## Glycine max LOC100790069, Electron transfer flavoprotein subunit beta

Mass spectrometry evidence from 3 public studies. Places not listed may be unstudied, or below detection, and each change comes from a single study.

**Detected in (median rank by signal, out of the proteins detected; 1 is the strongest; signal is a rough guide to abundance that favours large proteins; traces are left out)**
- leaf | rank 2600 of 7200 (1 study)
- root | rank 2700 of 5500 (1 study)
- alternative protein food | rank 2900 of 4300 (1 study)